# Ahnak (AHNAK nucleoprotein), Mus musculus (entries 1 to 263 of 790)

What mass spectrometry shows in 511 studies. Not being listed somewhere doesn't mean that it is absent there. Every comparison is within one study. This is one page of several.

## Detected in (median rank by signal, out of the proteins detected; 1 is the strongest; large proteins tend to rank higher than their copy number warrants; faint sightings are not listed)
ML-1 cells | #1 of 7000 (1 study)
LLC cells | #1 of 5500 (1 study)
skin fibroblasts | #1 of 5400 (1 study)
KPK cells | #1 of 3700 (1 study)
KP-1 cells | #1 of 3600 (1 study)
LM3 cells | #2 of 5800 (1 study)
kidney medullary cells | #2 of 4200 (1 study)
alveolar type 2 cells | #2 of 3700 (1 study)
peritoneal exudate cells | #3 of 4700 (1 study)
MC3T3 cells | #1 of 480 (1 study)
fibroblasts | #4 of 6400 (2 studies, 1 to 7)
bEnd.3 cells | #4 of 5600 (1 study)
Renca cells | #2 of 920 (1 study)
lung | #5 of 5800 (13 studies, middle half 3 to 23)
dorsal root ganglion macrophages | #3 of 1900 (1 study)
embryonic fibroblasts | #6 of 6400 (13 studies, middle half 3 to 27)
NIH-3T3 cells | #3 of 1300 (5 studies, 1 to 79)
lung fibroblasts | #7 of 7100 (1 study)
NCU10K cells | #5 of 3600 (1 study)
MH22a cells | #7 of 6300 (1 study)
hepatocellular carcinoma tumor | #3 of 1100 (1 study)
mIMCD-3 cells | #7 of 4700 (1 study)
EpH4 cells | #5 of 1800 (1 study)
aortic arch | #5 of 1700 (1 study)
forebrain | #11 of 7600 (1 study)
pancreatic cancer cells | #12 of 7100 (1 study)
mast cells | #13 of 6600 (1 study)
Th17 cells | #14 of 6000 (1 study)
gonadal white adipocytes | #16 of 7600 (1 study)
spinal cord neural stem cells | #15 of 5400 (1 study)
cortical astrocytes | #13 of 3900 (2 studies, 12 to 14)
CT26 cells | #10 of 2100 (1 study)
peritoneal mast cells | #15 of 4700 (1 study)
forepaw | #13 of 3500 (1 study)
TtT/GF cells | #10 of 2000 (1 study)
lung tumor-derived cells | #10 of 1800 (1 study)
AML12 cells | #16 of 3900 (2 studies, 2 to 29)
skin | #13 of 2700 (3 studies, 4 to 14)
iKras PDAC cells | #18 of 5100 (1 study)
PMJ2-R cells | #5 of 370 (1 study)
back skin | #16 of 3600 (1 study)
lymph node T cells | #23 of 7000 (1 study)
distal colon | #22 of 6000 (1 study)
C2C12 cells | #24 of 6100 (2 studies, 21 to 27)
nucleus pulposus | #21 of 4300 (1 study)
bone marrow monocytes | #22 of 4100 (1 study)
glomeruli | #36 of 9700 (1 study)
hepatoma cells | #35 of 8600 (1 study)
3T3-L1 adipocytes | #23 of 3000 (1 study)
lens fiber cells | #22 of 2300 (1 study)
primary myoblasts | #33 of 5000 (2 studies, 9 to 57)
preosteoclasts | #36 of 5600 (1 study)
proximal colon | #43 of 5900 (1 study)
intestine | #49 of 7600 (3 studies, 38 to 65)
cortical projection neurons | #22 of 1400 (1 study)
thoracic aorta | #40 of 4400 (2 studies, 9 to 71)
right atrium | #47 of 5500 (1 study)
RAW264.7 cells (Mus musculus with Streptococcus suis) | #34 of 2800 (1 study)
left atrium | #49 of 5500 (1 study)
liver sinusoidal endothelial cells | #54 of 6500 (1 study)
abscess interface (Mus musculus with Staphylococcus aureus) | #32 of 2200 (1 study)
reprogrammed hepatocytes | #44 of 3800 (1 study)
osteoclasts | #43 of 3400 (1 study)
femur | #58 of 6200 (1 study)
bone marrow-derived macrophages | #45 of 3600 (7 studies, 1 to 330)
kidney abscess (Mus musculus with Staphylococcus aureus) | #36 of 2100 (1 study)
forearm bone | #64 of 6400 (1 study)
pelvis | #63 of 6100 (1 study)
subcutaneous white adipose tissue | #66 of 6100 (1 study)
pulmonary artery smooth muscle cells | #40 of 2200 (1 study)
aorta | #38 of 1900 (5 studies, 16 to 53)
gonadal adipose tissue | #71 of 6400 (1 study)
tendon | #33 of 1200 (2 studies, 6 to 60)
type II pneumocytes | #38 of 1600 (1 study)
cytotoxic T cells | #77 of 6600 (5 studies, 42 to 120)
glomerular endothelial cells | #61 of 4000 (1 study)
colonic mucus | #40 of 1500 (1 study)
cecal submucosal edema | #47 of 2100 (1 study)
N9 microglia | #84 of 6300 (1 study)
Pfa1 cells | #68 of 4100 (1 study)
cornea | #32 of 880 (1 study)
calvaria | #81 of 4600 (1 study)
gonadal white adipose tissue | #39 of 1000 (1 study)
AML cells | #91 of 5600 (1 study)
cornea (Mus musculus with Homo sapiens) | #35 of 830 (1 study)
intestinal epithelial cells | #110 of 7300 (1 study)
brain endothelial cells | #69 of 3100 (7 studies, 37 to 210)
kidney cortex | #53 of 1800 (1 study)
cortico-hippocampal neurons | #81 of 4000 (1 study)
small intestine | #70 of 2900 (2 studies, 21 to 120)
bone marrow-derived macrophages (Mus musculus with Mycobacterium avium) | #61 of 2100 (1 study)
stomach | #120 of 7700 (3 studies, 25 to 320)
heart endothelial cells | #39 of 820 (1 study)
muscle | #64 of 2200 (2 studies, 35 to 92)
podocytes | #100 of 5500 (2 studies, 14 to 190)
spleen | #120 of 7000 (6 studies, 7 to 420)
adipose tissue | #120 of 6500 (1 study)
large intestine | #130 of 7300 (1 study)
colon | #86 of 3300 (6 studies, 70 to 120)
ileum | #60 of 1600 (3 studies, 10 to 150)
mesangial cells | #91 of 3500 (1 study)
right ventricle | #110 of 4900 (3 studies, 110 to 180)
left ventricle | #95 of 3400 (4 studies, 79 to 180)
Th2 cells | #160 of 7200 (2 studies, 140 to 170)
periodontal ligament | #42 of 500 (1 study)
BV-2 cells | #120 of 4300 (4 studies, 34 to 970)
orthotopic ovarian tumor | #59 of 930 (1 study)
skeletal muscle endothelial cells | #55 of 810 (1 study)
lineage-negative bone marrow cells | #120 of 4000 (1 study)
peritoneal macrophages | #170 of 6800 (1 study)
rectus femoris muscle | #110 of 2700 (1 study)
soleus muscle | #160 of 5000 (3 studies, 140 to 260)
ear dermis | #100 of 2000 (1 study)
jejunum | #170 of 5500 (2 studies, 27 to 310)
circle of Willis | #150 of 4000 (1 study)
T cells | #170 of 5100 (2 studies, 150 to 180)
lung endothelial cells | #71 of 900 (1 study)
blood myeloid cells | #190 of 6000 (1 study)
heart | #140 of 3300 (29 studies, middle half 50 to 280)
Hoxb8-derived macrophages | #180 of 5100 (2 studies, 27 to 340)
seminal vesicle | #65 of 560 (1 study)
immortalized bone marrow-derived macrophages | #160 of 3200 (2 studies, 150 to 160)
superior mesenteric artery | #140 of 2400 (1 study)
brown adipose tissue | #150 of 2600 (5 studies, 3 to 310)
liver endothelial cells | #200 of 4100 (1 study)
IMG microglial cells | #280 of 7700 (2 studies, 86 to 480)
skeletal muscle | #170 of 2700 (12 studies, middle half 66 to 240)
pancreatic ductal adenocarcinoma xenograft (Homo sapiens with Mus musculus) | #170 of 2800 (1 study)
testis | #240 of 5100 (6 studies, 2 to 820)
kidney glomerulus | #310 of 8800 (1 study)
immortalized macrophages | #150 of 1900 (1 study)
induced regulatory T cells | #220 of 3800 (1 study)
cerebral microvessels | #170 of 2300 (1 study)
back skin dermis | #160 of 1900 (1 study)
heart infarct border zone | #210 of 2900 (1 study)
pancreas | #200 of 2700 (3 studies, 23 to 450)
bone marrow inflammatory monocytes | #320 of 6700 (1 study)
plantaris muscle | #77 of 300 (1 study)
intestinal juice | #85 of 360 (1 study)
glomerulus | #330 of 5300 (2 studies, 69 to 590)
tibialis anterior muscle | #200 of 2000 (3 studies, 180 to 300)
pluripotent stem cells | #390 of 7000 (1 study)
ileum (Mus musculus with Schistosoma mansoni) | #160 of 1100 (1 study)
head | #380 of 5800 (1 study)
CD8+ T cells | #410 of 6500 (9 studies, middle half 200 to 730)
spleen T cells | #300 of 3300 (1 study)
embryonic stem cells | #380 of 4900 (14 studies, middle half 220 to 460)
CD4+ T cells | #440 of 6300 (8 studies, middle half 350 to 840)
triceps brachii muscle | #250 of 2000 (1 study)
quadriceps muscle | #330 of 3100 (3 studies, 60 to 1000)
blood basophils | #370 of 3700 (1 study)
thymus | #590 of 8000 (1 study)
skeletal muscle fibers | #270 of 1500 (3 studies, 270 to 920)
bone marrow | #500 of 4400 (4 studies, 150 to 970)
kidney | #590 of 5800 (13 studies, middle half 130 to 1100)
cardiomyocytes | #290 of 1400 (2 studies, 200 to 390)
synovial fluid | #370 of 2000 (1 study)
embryonic heart ventricle | #190 of 500 (1 study)
cortical cultures | #610 of 4200 (1 study)
embryo | #740 of 5700 (1 study)
somites | #860 of 7500 (1 study)
small intestine epithelium | #690 of 4900 (1 study)
thalamus | #950 of 8800 (1 study)
intestinal crypts | #660 of 4100 (1 study)
spleen B cells | #810 of 5900 (2 studies, 580 to 1000)
anterior presomitic mesoderm | #940 of 7500 (1 study)
gastruloids | #780 of 5000 (1 study)
hepatocytes | #940 of 7100 (2 studies, 100 to 1800)
CGR8 cells | #870 of 6000 (1 study)
posterior presomitic mesoderm | #960 of 7400 (1 study)
cortical neurons | #940 of 6900 (3 studies, 400 to 1000)
pancreatic epithelial cells | #890 of 5400 (1 study)
dendritic cells | #290 of 560 (1 study)
lacrimal gland | #480 of 1500 (1 study)
B cells | #980 of 6000 (3 studies, 110 to 1100)
liver | #900 of 5100 (41 studies, middle half 350 to 1400)
prefrontal cortex | #980 of 5600 (4 studies, 250 to 1300)
sperm | #930 of 4200 (3 studies, 460 to 1000)
astrocytes | #1100 of 6200 (1 study)
cerebrospinal fluid | #640 of 1900 (3 studies, 490 to 1300)
pancreatic islets | #1100 of 5900 (3 studies, 70 to 2000)
hippocampal slice culture | #710 of 1800 (1 study)
tail tendon | #810 of 2300 (1 study)
naive CD8+ T cells | #1200 of 4700 (2 studies, 1000 to 1300)
cerebellum | #1400 of 6000 (5 studies, 700 to 3100)
cortical cultures (Mus musculus with Human alphaherpesvirus 1) | #1100 of 4100 (1 study)
kidney tubules | #1400 of 6100 (2 studies, 1100 to 1600)
blood plasma | #620 of 1100 (3 studies, 20 to 940)
neocortex | #1400 of 5100 (1 study)
brain | #1500 of 5800 (25 studies, middle half 500 to 2100)
cerebral cortex | #1600 of 6300 (7 studies, 200 to 3600)
medial prefrontal cortex | #1000 of 2400 (1 study)
kidney (Mus musculus with Mouse kidney parvovirus) | #950 of 2100 (1 study)
microglia | #1500 of 5200 (3 studies, 870 to 3500)
oocytes | #1300 of 3900 (2 studies)
dentate gyrus | #1500 of 4700 (1 study)
blood progenitor cells | #2000 of 8300 (1 study)
cancer-associated fibroblasts | #1700 of 5500 (1 study)
hippocampus | #1600 of 5300 (19 studies, middle half 910 to 2100)
retina | #1500 of 4500 (4 studies, 1400 to 2700)
cortex | #1700 of 5400 (2 studies, 1100 to 2400)
lung neutrophils | #1500 of 4000 (2 studies, 93 to 2900)
naive CD4+ T cells | #1300 of 3100 (1 study)
activated B cells | #2100 of 7800 (2 studies, 1900 to 2400)
cultured microglia | #2000 of 7000 (1 study)
Hepa 1-6 cells | #1700 of 4500 (1 study)
olfactory bulb | #1500 of 3600 (3 studies, 1200 to 1500)
morula | #1500 of 3300 (1 study)
nucleus accumbens | #1900 of 5400 (1 study)
motor cortex | #1200 of 2100 (1 study)
midbrain | #2200 of 5100 (1 study)
mixed forebrain culture | #1800 of 3300 (1 study)
striatum | #2300 of 5100 (5 studies, 1200 to 3100)
hippocampal neurons | #2900 of 7300 (2 studies, 1400 to 4400)
hypothalamus | #2800 of 6200 (4 studies, 1200 to 3300)
neural stem cells | #2100 of 3400 (1 study)
spinal cord stem cell cultures | #3300 of 4900 (1 study)

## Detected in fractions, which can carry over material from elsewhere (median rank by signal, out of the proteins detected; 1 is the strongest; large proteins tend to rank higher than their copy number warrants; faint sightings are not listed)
iKras PDAC cells, RNA-bound proteins (OOPS interface) | #1 of 2200 (1 study)
embryonic fibroblasts, chromatin gradient fraction 4 | #1 of 1900 (1 study)
primary myoblasts, cytoplasm | #2 of 3800 (1 study)
E0771 LM2 cells, plasma membrane | #2 of 3300 (1 study)
iKras PDAC cells, OOPS organic phase | #2 of 2600 (1 study)
embryonic fibroblasts, membranes | #3 of 3700 (1 study)
4T1 cells, extracellular vesicles | #2 of 1100 (1 study)
embryonic fibroblasts, chromatin gradient fraction 3 | #2 of 990 (1 study)
embryonic fibroblasts, chromatin gradient fraction 5 | #2 of 570 (1 study)
lung, insoluble fraction | #4 of 2000 (1 study)
embryonic fibroblasts, chromatin gradient fraction 2 | #4 of 1900 (1 study)
gonadal white adipocytes, culture medium | #8 of 6900 (1 study)
lung, nuclear extract | #10 of 7400 (1 study)
lung, soluble fraction | #6 of 1900 (1 study)
bone marrow-derived dendritic cells, phagosomes | #8 of 2300 (1 study)
lung, integral membranes | #8 of 2200 (1 study)
C2C12 cells, cytoplasm | #15 of 6900 (1 study)
epiblast stem cells, chromatin | #12 of 4000 (1 study)
small intestinal epithelial cells, cytosol | #14 of 4900 (1 study)
MC3T3-E1 cells, matrix vesicles | #9 of 1600 (1 study)
small intestinal epithelial cells, membranes | #19 of 6400 (1 study)
hepatic stellate cells, membranes | #16 of 3900 (1 study)
gastrocnemius muscle, soluble fraction | #18 of 4300 (1 study)
4T1 cells, microvesicles | #7 of 460 (1 study)
hepatic stellate cells, cytosol | #19 of 3100 (1 study)
9091 pancreatic cancer cells, culture medium | #29 of 2700 (1 study)
urinary bladder, integral membranes | #25 of 1800 (1 study)
MH-S cells, extracellular vesicles | #41 of 4300 (1 study)
brown adipocytes, mitochondria | #36 of 3200 (1 study)
brain endothelial cells, extracellular vesicles | #46 of 4900 (1 study)
pancreas, soluble fraction | #43 of 4000 (1 study)
prostate dorsolateral lobe, extracellular matrix | #24 of 1200 (1 study)
heart left ventricle, soluble fraction | #52 of 3800 (1 study)
tail tendon, soluble fraction | #47 of 2600 (1 study)
mesothelial cells, membranes | #74 of 6000 (1 study)
tail tendon, high salt/SDS extract | #35 of 1100 (1 study)
COPI vesicles | #25 of 560 (1 study)
embryonic fibroblasts, cytoplasm | #50 of 2000 (1 study)
MC3T3-E1 osteoblasts, extracellular vesicles | #31 of 650 (1 study)
early differentiated embryonic stem cells, chromatin | #79 of 4200 (1 study)
skeletal muscle, soluble fraction | #70 of 3100 (1 study)
brain endothelial cells, culture medium | #65 of 2000 (1 study)
RAW264.7 cells, extracellular vesicles | #45 of 930 (1 study)
blood plasma, extracellular vesicles | #65 of 1500 (1 study)
C2C12 myotubes, culture medium | #62 of 1200 (1 study)
fibroblasts, culture medium | #95 of 1900 (2 studies, 90 to 100)